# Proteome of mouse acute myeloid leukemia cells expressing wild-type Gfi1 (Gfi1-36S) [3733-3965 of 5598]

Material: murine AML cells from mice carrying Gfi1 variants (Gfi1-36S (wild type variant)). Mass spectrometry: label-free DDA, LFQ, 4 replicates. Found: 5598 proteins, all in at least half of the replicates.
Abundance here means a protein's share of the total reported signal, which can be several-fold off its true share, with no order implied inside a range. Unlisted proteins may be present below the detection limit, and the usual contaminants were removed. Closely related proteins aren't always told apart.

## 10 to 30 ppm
Alpha- and gamma-adaptin-binding protein p34 (Aagab) [Q8R2R3]; Protein Abitram (Abitram) [Q80ZQ9]; Acyl-CoA dehydrogenase family member 10 (Acad10) [Q8K370]; Lysosomal acid phosphatase (Acp2) [P24638]; Alpha-actinin-2 (Actn2) [Q9JI91]; Disintegrin and metalloproteinase domain-containing protein 15 (Adam15) [O88839]; Arf-GAP domain and FG repeat-containing protein 2 (Agfg2) [Q80WC7]; Serine/threonine-protein phosphatase 6 regulatory ankyrin repeat subunit C (Ankrd52) [Q8BTI7]; AP-1 complex subunit sigma-2 (Ap1s2) [Q9DB50]; ARL14 effector protein (Arl14ep) [Q8BIX3]; ADP-ribosylation factor-like protein 2 (Arl2) [Q9D0J4]; ADP-ribosylation factor-like protein 6-interacting protein 4 (Arl6ip4) [Q9JM93]; Armadillo-like helical domain-containing protein 3 (Armh3) [Q6PD19]; Actin-related protein 2/3 complex subunit 1A (Arpc1a) [Q9R0Q6]; Autophagy-related protein 2 homolog B (Atg2b) [Q80XK6]; Bcl2-associated agonist of cell death (Bad) [Q61337]; 2-oxoisovalerate dehydrogenase subunit alpha, mitochondrial (Bckdha) [P50136]; 2-oxoisovalerate dehydrogenase subunit beta, mitochondrial (Bckdhb) [Q6P3A8]; Bridge-like lipid transfer protein family member 3B (Bltp3b) [A2RSJ4]; BLOC-1-related complex subunit 7 (Borcs7) [Q9CRC6]; Golgi-resident adenosine 3',5'-bisphosphate 3'-phosphatase (Bpnt2) [Q80V26]; Coiled-coil domain-containing protein 43 (Ccdc43) [Q9CR29]; Sororin (Cdca5) [Q9CPY3]; Cell division cycle-associated 7-like protein (Cdca7l) [Q922M5]; Cyclin-dependent kinase inhibitor 1B (Cdkn1b) [P46414]; CUGBP Elav-like family member 1 (Celf1) [P28659].
Choline/ethanolaminephosphotransferase 1 (Cept1) [Q8BGS7]; Ceramide synthase 6 (Cers6) [Q8C172]; Centrin-2 (Cetn2) [Q9R1K9]; Centrin-3 (Cetn3) [O35648]; Cyclin-dependent kinases regulatory subunit 2 (Cks2) [P56390]; CCR4-NOT transcription complex subunit 6-like (Cnot6l) [Q8VEG6]; Cytochrome c oxidase assembly factor 7 (Coa7) [Q921H9]; COMM domain-containing protein 5 (Commd5) [Q8R395]; Copine-2 (Cpne2) [P59108]; Protein CUSTOS (Custos) [Q3UY34]; CWF19-like protein 2 (Cwf19l2) [Q8BG79]; Dynactin subunit 5 (Dctn5) [Q9QZB9]; Dynactin subunit 6 (Dctn6) [Q9WUB4]; Probable ATP-dependent RNA helicase DDX49 (Ddx49) [Q4FZF3]; Diacylglycerol O-acyltransferase 1 (Dgat1) [Q9Z2A7]; Dehydrogenase/reductase SDR family member 7B (Dhrs7b) [Q99J47]; Disks large-associated protein 4 (Dlgap4) [B1AZP2]; DNA methyltransferase 1-associated protein 1 (Dmap1) [Q9JI44]; DNA replication ATP-dependent helicase/nuclease DNA2 (Dna2) [Q6ZQJ5]; Dynein axonemal assembly factor 5 (Dnaaf5) [B9EJR8]; Diphthine--ammonia ligase (Dph6) [Q9CQ28]; D-aminoacyl-tRNA deacylase 1 (Dtd1) [Q9DD18]; Segment polarity protein dishevelled homolog DVL-2 (Dvl2) [Q60838]; Nondiscriminating glutamyl-tRNA synthetase EARS2, mitochondrial (Ears2) [Q9CXJ1]; ER degradation-enhancing alpha-mannosidase-like protein 3 (Edem3) [Q2HXL6]; Probable RNA-binding protein EIF1AD (Eif1ad) [Q3THJ3].
ER membrane protein complex subunit 10 (Emc10) [Q3TAS6]; Echinoderm microtubule-associated protein-like 5 (Eml5) [Q8BQM8]; General transcription and DNA repair factor IIH helicase subunit XPD (Ercc2) [O08811]; 3'-5' exoribonuclease 1 (Eri1) [Q7TMF2]; ERI1 exoribonuclease 3 (Eri3) [Q8C460]; ESF1 homolog (Esf1) [Q3V1V3]; Exosome complex component CSL4 (Exosc1) [Q9DAA6]; Protein FAM3C (Fam3c) [Q91VU0]; Protein FAM76B (Fam76b) [Q80XP8]; Protein FAM98A (Fam98a) [Q3TJZ6]; F-box/LRR-repeat protein 8 (Fbxl8) [Q8CIG9]; L-fucose kinase (Fcsk) [Q7TMC8]; FERM domain-containing protein 8 (Frmd8) [Q3UFK8]; FUN14 domain-containing protein 2 (Fundc2) [Q9D6K8]; Glutaryl-CoA dehydrogenase, mitochondrial (Gcdh) [Q60759]; Golgi to ER traffic protein 4 homolog (Get4) [Q9D1H7]; FAD-linked sulfhydryl oxidase ALR (Gfer) [P56213]; DNA replication complex GINS protein PSF1 (Gins1) [Q9CZ15]; DNA replication complex GINS protein SLD5 (Gins4) [Q99LZ3]; Glioma pathogenesis-related protein 1 (Glipr1) [Q9CWG1]; Golgi SNAP receptor complex member 2 (Gosr2) [O35166]; GPALPP motifs-containing protein 1 (Gpalpp1) [Q69ZC8]; G patch domain-containing protein 8 (Gpatch8) [A2A6A1]; Guanylate kinase (Guk1) [Q64520]; BLOC-2 complex member HPS3 (Hps3) [Q91VB4]; Interferon activated gene 203 (Ifi203) [E9QAN9].
Interferon regulatory factor 5 (Irf5) [P56477]; Interferon regulatory factor 9 (Irf9) [Q61179]; Iron-sulfur cluster assembly enzyme ISCU (Iscu) [Q9D7P6]; Interferon-stimulated 20 kDa exonuclease-like 2 (Isg20l2) [Q3U1G5]; Probable JmjC domain-containing histone demethylation protein 2C (Jmjd1c) [Q69ZK6]; Kinesin-like protein KIF22 (Kif22) [Q3V300]; Protein KRI1 homolog (Kri1) [Q8VDQ9]; La-related protein 4 (Larp4) [Q8BWW4]; Lipid droplet-associated hydrolase (Ldah) [Q8BVA5]; LEM domain-containing protein 2 (Lemd2) [Q6DVA0]; LIM domain kinase 1 (Limk1) [P53668]; VIP36-like protein (Lman2l) [P59481]; Lipase maturation factor 2 (Lmf2) [Q8C3X8]; Volume-regulated anion channel subunit LRRC8C (Lrrc8c) [Q8R502]; Lysosomal-trafficking regulator (Lyst) [P97412]; MAP kinase-activating death domain protein (Madd) [Q80U28]; E3 ubiquitin-protein transferase MAEA (Maea) [Q4VC33]; Megakaryocyte-associated tyrosine-protein kinase (Matk) [P41242]; Malonyl-CoA-acyl carrier protein transacylase, mitochondrial (Mcat) [Q8R3F5]; Methylcrotonoyl-CoA carboxylase beta chain, mitochondrial (Mccc2) [Q3ULD5]; Mediator of RNA polymerase II transcription subunit 15 (Med15) [Q924H2]; Mediator of RNA polymerase II transcription subunit 29 (Med29) [Q9DB91]; Mitofusin-1 (Mfn1) [Q811U4]; Sucrase-isomaltase, intestinal (Mgam) [B5THE2]; Mitotic deacetylase associated SANT domain protein (Mideas) [E9Q2I4]; Ubiquitin carboxyl-terminal hydrolase MINDY-1 (Mindy1) [Q76LS9].
Malonyl-CoA decarboxylase, mitochondrial (Mlycd) [Q99J39]; Motile sperm domain-containing protein 2 (Mospd2) [Q9CWP6]; Mitochondrial pyruvate carrier 1 (Mpc1) [P63030]; Large ribosomal subunit protein uL1m (Mrpl1) [Q99N96]; Large ribosomal subunit protein uL11m (Mrpl11) [Q9CQF0]; Large ribosomal subunit protein bL28m (Mrpl28) [Q9D1B9]; Large ribosomal subunit protein mL42 (Mrpl42) [Q9CPV3]; Large ribosomal subunit protein mL43 (Mrpl43) [Q99N89]; Large ribosomal subunit protein mL62 (Mrpl58) [Q8R035]; Small ribosomal subunit protein bS16m (Mrps16) [Q9CPX7]; Small ribosomal subunit protein uS3m (Mrps24) [Q9CQV5]; Small ribosomal subunit protein bS1m (Mrps28) [Q9CY16]; Small ribosomal subunit protein uS7m (Mrps7) [Q80X85]; NEDD4-binding protein 2-like 2 (N4bp2) [F8VQG7]; N-alpha-acetyltransferase 16, NatA auxiliary subunit (Naa16) [Q9DBB4]; Neurochondrin (Ncdn) [Q9Z0E0]; Protein NDRG3 (Ndrg3) [Q9QYF9]; Protein NEDD1 (Nedd1) [P33215]; Neuroguidin (Ngdn) [Q9DB96]; NHL repeat-containing protein 3 (Nhlrc3) [Q8CCH2]; Nucleoside diphosphate kinase 3 (Nme3) [Q9WV85]; H/ACA ribonucleoprotein complex subunit 3 (Nop10) [Q9CQS2]; Ribosome biogenesis protein NOP53 (Nop53) [Q8BK35]; Transforming growth factor beta activator LRRC33 (Nrros) [Q8BMT4]; Histone-lysine N-methyltransferase NSD3 (Nsd3) [Q6P2L6]; Non-structural maintenance of chromosomes element 4 (Nsmce4a) [G3XA30].
Cytosolic 5'-nucleotidase 3A (Nt5c3a) [Q9D020]; Protein N-terminal asparagine amidohydrolase (Ntan1) [Q64311]; Cancer-related nucleoside-triphosphatase homolog (Ntpcr) [Q9CQA9]; U8 snoRNA-decapping enzyme (Nudt16) [Q6P3D0]; NTF2-related export protein 1 (Nxt1/Nxt2) [Q9QZV9]; 2'-5'-oligoadenylate synthase 3 (Oas3) [Q8VI93]; Origin recognition complex subunit 4 (Orc4) [O88708]; Ubiquitin thioesterase otulin (Otulin) [Q3UCV8]; PAS domain-containing serine/threonine-protein kinase (Pask) [Q8CEE6]; Phosphatidylcholine transfer protein (Pctp) [P53808]; [Pyruvate dehydrogenase [acetyl-transferring]]-phosphatase 2, mitochondrial (Pdp2) [Q504M2]; Protein-glucosylgalactosylhydroxylysine glucosidase (Pgghg) [Q8BP56]; Lysine-specific demethylase PHF2 (Phf2) [Q9WTU0]; Phosphatidylinositol 4-kinase beta (Pi4kb) [Q8BKC8]; Phosphoinositide 3-kinase regulatory subunit 6 (Pik3r6) [Q3U6Q4]; 1-phosphatidylinositol 4,5-bisphosphate phosphodiesterase beta-3 (Plcb3) [P51432]; Protein O-glucosyltransferase 1 (Poglut1) [Q8BYB9]; DNA polymerase beta (Polb) [Q8K409]; DNA-directed RNA polymerase I subunit RPA2 (Polr1b) [P70700]; DNA-directed RNA polymerase II subunit RPB4 (Polr2d) [Q9D7M8]; Serine/threonine-protein phosphatase 2A 56 kDa regulatory subunit epsilon isoform (Ppp2r5e) [Q61151]; Lysosomal thioesterase PPT2 (Ppt2) [O35448]; Proteasome assembly chaperone 2 (Psmg2) [Q9EST4]; Pyrroline-5-carboxylate reductase 1, mitochondrial (Pycr1) [Q922W5]; Rab9 effector protein with kelch motifs (Rabepk) [Q8VCH5]; Rab GTPase-activating protein 1 (Rabgap1) [A2AWA9].
Guanine nucleotide exchange factor MSS4 (Rabif) [Q91X96]; Ras-related protein Ral-B (Ralb) [Q9JIW9]; Probable arginine--tRNA ligase, mitochondrial (Rars2) [Q3U186]; Probable RNA-binding protein 19 (Rbm19) [Q8R3C6]; RNA-binding protein 33 (Rbm33) [Q9CXK9]; Retinol dehydrogenase 12 (Rdh12) [Q8BYK4]; E3 ubiquitin-protein ligase RNF126 (Rnf126) [Q91YL2]; Ribonuclease P protein subunit p40 (Rpp40) [Q8R1F9]; Ribosomal protein S6 kinase beta-1 (Rps6kb1) [Q8BSK8]; Regulatory-associated protein of mTOR (Rptor) [Q8K4Q0]; Serine/Arginine-related protein 53 (Rsrc1) [Q9DBU6]; Arginine/serine-rich coiled-coil protein 2 (Rsrc2) [A2RTL5]; Replication termination factor 2 (Rtf2) [Q99K95]; Retinoic acid receptor RXR-beta (Rxrb) [P28704]; Protein SDA1 homolog (Sdad1) [Q80UZ2]; Histone-lysine N-methyltransferase SETD7 (Setd7) [Q8VHL1]; SH2B adapter protein 1 (Sh2b1) [Q91ZM2]; SHC SH2 domain-binding protein 1 (Shcbp1) [Q9Z179]; Protein SHQ1 homolog (Shq1) [Q7TMX5]; Suppressor of IKBKE 1 (Sike1) [Q9CPR7]; Homeobox protein SIX1 (Six1) [Q62231]; Histone RNA hairpin-binding protein (Slbp) [P97440]; Large neutral amino acids transporter small subunit 1 (Slc7a5) [Q9Z127]; Sarcolemmal membrane-associated protein (Slmap) [Q3URD3]; Pre-mRNA-splicing factor SLU7 (Slu7) [Q8BHJ9]; Stromal membrane-associated protein 1 (Smap1) [Q91VZ6].
SWI/SNF-related matrix-associated actin-dependent regulator of chromatin subfamily A containing DEAD/H box 1 (Smarcad1) [Q04692]; SWI/SNF-related matrix-associated actin-dependent regulator of chromatin subfamily A-like protein 1 (Smarcal1) [Q8BJL0]; Vacuolar-sorting protein SNF8 (Snf8) [Q9CZ28]; Transcription factor Sp2 (Sp2) [Q9D2H6]; Signal transducing adapter molecule 1 (Stam) [P70297]; Syntaxin-16 (Stx16) [Q8BVI5]; Syntaxin-8 (Stx8) [O88983]; Syntaxin-binding protein 3 (Stxbp3) [Q60770]; Surfeit locus protein 1 (Surf1) [P09925]; Histone-lysine N-methyltransferase SUV39H1 (Suv39h1) [O54864]; SUZ RNA-binding domain-containing (Szrd1) [Q6NXN1]; Transcription initiation factor TFIID subunit 5 (Taf5) [Q8C092]; Tapasin-related protein (Tapbpl) [Q8VD31]; Threonine--tRNA ligase 2, cytoplasmic (Tars3) [Q8BLY2]; Ribosome quality control complex subunit TCF25 (Tcf25) [Q8R3L2]; THO complex subunit 7 homolog (Thoc7) [Q7TMY4]; TRAF-interacting protein with FHA domain-containing protein B (Tifab) [Q8JZM6]; Mitochondrial import inner membrane translocase subunit Tim29 (Timm29) [Q8BGX2]; Transmembrane protein 87A (Tmem87a) [Q8BXN9]; Thymosin beta 15b like (Tmsb15l) [Q8C0W0]; TNFAIP3-interacting protein 1 (Tnip1) [Q9WUU8]; TOX high mobility group box family member 4 (Tox4) [Q8BU11]; Tumor protein p63-regulated gene 1-like protein (Tprg1l) [Q9DBS2]; TNF receptor-associated factor 2 (Traf2) [P39429]; Trafficking protein particle complex subunit 1 (Trappc1) [Q5NCF2]; Trafficking protein particle complex subunit 9 (Trappc9) [Q3U0M1].
TRIO and F-actin-binding protein (Triobp) [Q99KW3]; Cdc42-interacting protein 4 (Trip10) [Q8CJ53]; Activating signal cointegrator 1 (Trip4) [Q9QXN3]; Transient receptor potential cation channel subfamily V member 2 (Trpv2) [Q9WTR1]; Tetratricopeptide repeat protein 7A (Ttc7a) [Q8BGB2]; NEDD8-conjugating enzyme UBE2F (Ube2f) [Q9CY34]; (E3-independent) E2 ubiquitin-conjugating enzyme UBE2O (Ube2o) [Q6ZPJ3]; Upstream-binding protein 1 (Ubp1) [Q811S7]; Ubiquitin carboxyl-terminal hydrolase 34 (Usp34) [Q6ZQ93]; Probable U3 small nucleolar RNA-associated protein 11 (Utp11) [Q9CZJ1]; Vitamin K epoxide reductase complex subunit 1-like protein 1 (Vkorc1l1) [Q6TEK5]; Vacuole membrane protein 1 (Vmp1) [Q99KU0]; Vacuolar protein sorting-associated protein 37B (Vps37b) [Q8R0J7]; Vacuolar protein sorting-associated protein 4A (Vps4a) [Q8VEJ9]; tRNA (guanine-N(7)-)-methyltransferase non-catalytic subunit WDR4 (Wdr4) [Q9EP82]; YEATS domain-containing protein 4 (Yeats4) [Q9CR11]; Zinc finger and BTB domain-containing protein 7A (Zbtb7a) [O88939]; AN1-type zinc finger protein 1 (Zfand1) [Q8BFR6]; Zinc finger protein 334 (Zfp334) [A2A4U6]; mRNA decay activator protein ZFP36L2 (Zfp36l2) [P23949]; E3 ubiquitin-protein ligase ZFP91 (Zfp91) [Q62511]; Zinc finger protein 280C (Znf280c) [Q6P3Y5]; Cytoplasmic 60S subunit biogenesis factor ZNF622 (Znf622) [Q91VY9]; Protein zwilch homolog (Zwilch) [Q8R060]; Outer kinetochore KNL1 complex subunit ZWINT (Zwint) [Q9CQU5].